Title: Liver cationic metabolites in wild-type BALB/c mice bearing 4T1 breast tumours versus sham

Wild-type female BALB/c mice received a subcutaneous 4T1 mammary carcinoma or a sham operation, and livers were collected 14 days later. Distant tumours induce the liver enzyme nicotinamide N-methyltransferase, which converts nicotinamide to 1-methylnicotinamide. Amino acids, nucleosides and related cationic metabolites were measured by liquid chromatography with high-resolution mass spectrometry.

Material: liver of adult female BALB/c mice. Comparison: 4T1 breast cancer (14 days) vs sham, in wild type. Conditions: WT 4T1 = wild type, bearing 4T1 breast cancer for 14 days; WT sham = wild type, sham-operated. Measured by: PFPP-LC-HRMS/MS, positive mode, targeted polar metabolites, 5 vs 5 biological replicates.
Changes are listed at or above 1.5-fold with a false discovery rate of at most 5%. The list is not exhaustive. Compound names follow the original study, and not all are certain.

Of 85 compounds compared, 13 were higher and 11 lower in “WT 4T1” than in “WT sham”.

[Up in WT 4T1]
Deoxycytidine: 14-fold; Cytidine: 2.8-fold; Hydroxyproline: 2.8-fold; 1-Methylnicotinamide: 2.6-fold; Cysteine: 2.2-fold; Betaine: 2.1-fold; Phosphoethanolamine: 2-fold; 5-Hydroxylysine: 1.8-fold; Ornithine: 1.7-fold; Lysine: 1.6-fold; Methionine: 1.6-fold; Gly-Gly: 1.6-fold; beta-Alanine: 1.6-fold.

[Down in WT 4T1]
Glutathione disulfide: 2.7-fold; Carnosine: 2.2-fold; NAD+: 2.1-fold; S-Adenosylhomocysteine: 2-fold; Xanthosine: 1.9-fold; Glyceraldehyde: 1.9-fold; N-Formylkynurenine: 1.9-fold; Glutamine: 1.7-fold; NMN: 1.7-fold; Glutathione: 1.6-fold; Inosine: 1.6-fold.

1-Methylnicotinamide, the NNMT product, rises in tumour-bearing livers, while NAD+ and its precursor NMN fall. Deoxycytidine and cytidine increase sharply, and both reduced and oxidised glutathione decrease.